Serum metabolites of germ-free Swiss Webster mice mono-colonized with wild-type Clostridium sporogenes

Serum was prepared from cardiac blood of germ-free Swiss Webster mice four weeks after colonization with Clostridium sporogenes as their only gut bacterium, and analysed by GC-TOF metabolomics. Aromatic acids made by this bacterium in the gut are absorbed into the circulation, where the host can modify them further, for example by glycine conjugation.

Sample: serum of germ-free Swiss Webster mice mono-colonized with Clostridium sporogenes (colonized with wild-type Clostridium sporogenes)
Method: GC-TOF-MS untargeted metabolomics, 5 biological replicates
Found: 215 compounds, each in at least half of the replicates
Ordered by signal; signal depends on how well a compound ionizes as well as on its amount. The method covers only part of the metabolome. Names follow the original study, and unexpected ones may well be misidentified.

Glucose
Lactic acid
Glycerol
Urea
Alanine
Valine
Pyroglutamic acid
Stearic acid
Lysine
Leucine
Tryptophan
Cholesterol
Citric acid
Isoleucine
Tyrosine
Indole-3-propionic acid
Serine
Proline
Glycine
Galactinol
Phenaceturic acid
Palmitic acid
Ethanolamine
Glutamine
myo-Inositol
3-Hydroxybutyric acid
Phenylalanine
Threonine
Mannose
Pyrophosphate
Ornithine
Hydroxycarbamic acid
4-Hydroxyphenyllactic acid
Pyruvic acid
Pelargonic acid
Methionine
Shikimic acid
Histidine
Succinic acid
Allantoic acid
3,4-Dihydroxyhydrocinnamic acid
Linoleic acid
Taurine
p-Coumaric acid
Uric acid
Glycolic acid
Arachidonic acid
Creatinine
Lauric acid
2-Hydroxybutyric acid
2-Ketoisocaproic acid
Oleic acid
trans-4-Hydroxyproline
Methionine sulfoxide
Sorbitol
Glutamic acid
3-Hydroxypropionic acid
Galactitol
MG 16:0
N-Methylalanine
Malic acid
Adipic acid
3-(4-Hydroxyphenyl)propionic acid
Fucose
Pseudouridine
Glycerol 3-phosphate
Hexuronic acid
Dehydroascorbic acid
Lyxitol
Heptadecanoic acid
Glyceric acid
1,3-Propanediol
Aspartic acid
Fumaric acid
Aminomalonic acid
Linolenic acid
Threonic acid
Phenylpyruvic acid
Pimelic acid
2-Oxoglutaric acid
2-Hydroxyvaleric acid
Indole-3-lactic acid
Hexitol
Hippuric acid
Isocitric acid
Asparagine
Arachidic acid
Pinitol
Myristic acid
MG 18:1
Erythritol
Tocopherol acetate
Hydrocinnamic acid
2-Pyrrolidinone
alpha-Tocopherol
Ribose
Uracil
Xylitol
N-Acetylglutamic acid
Glycerol 3-galactoside
4-Hydroxybutyric acid
Docosahexaenoic acid
5-Aminovaleric acid
Palmitoleic acid
4-Hydroxymandelic acid
Lactamide
Capric acid
2-Aminoadipic acid
Pipecolic acid
Uridine
Xylulose
1,2-Cyclohexanedione
Isothreonic acid
Parabanic acid
Maltotriose
Cysteine
Phosphoethanolamine
2-Hydroxyglutaric acid
Oxalic acid
Behenic acid
2-Deoxytetronic acid
Nicotinamide
Ribonic acid
Indole-3-acetic acid
N-Acetylmannosamine
Salicylaldehyde
Cystine
Ribitol
Dehydroabietic acid
Raffinose
Pantothenic acid
Nicotinic acid
beta-Sitosterol
Oleamide
Quinic acid
Glucose 6-phosphate
Cellobiose
delta-Tocopherol
Sulfuric acid
Salicylic acid
3,6-Anhydrogalactose
Succinic semialdehyde
Thymine
Glucaric acid
N-Acetylaspartic acid
4-Hydroxybenzoic acid
UDP-glucuronic acid
Galactonic acid
Guanidoacetic acid
Picolinic acid
1-Kestose
Maltitol
Levoglucosan
Maltose
Deoxypentitol
2-Hydroxyhexanoic acid
5-Hydroxyindoleacetic acid
Gluconic acid
N-Acetylhexosamine
Threitol
2,5-Dihydroxypyrazine
Ascorbic acid
4-Hydroxyphenylacetic acid
Sucrose
2,3-Dihydroxybutanoic acid
Gluconic acid lactone
3-Phenyllactic acid
Dihydrocholesterol
Putrescine
beta-Alanine
Glycylproline
Phenylacetic acid
Zymosterol
Xylose
Orotic acid
Octadecanol
beta-Tocopherol
3-Aminoisobutyric acid
Enolpyruvic acid
Xylonic acid
Aconitic acid
Ketohexose
Malonic acid
Abietic acid
Gamma-tocopherol
Hypoxanthine
Keto-hexonic acid
Piperidone
4-Hydroxyhippuric acid
Kynurenic acid
Daidzein
Caffeic acid
Erythrose
Isoribose
Adenosine
Gentiobiose
Ferulic acid
Sinapic acid
Pentitol
Urocanic acid
7-Methylguanine
Cytosine
Melezitose
Xanthurenic acid
Mucic acid
3-Hydroxyphenylacetic acid
Inosine
4-Aminobutyric acid
MG 18:0
Guanine
Stigmasterol
1-Methyladenosine
Xanthine
Gondoic acid
5-Methyluridine

Glucose, lactate, glycerol, urea and amino acids dominate, as expected for blood. Indole-3-propionic acid and phenaceturic acid are among the more prominent compounds; both derive from bacterial metabolism of aromatic amino acids in the gut, the latter after host glycine conjugation.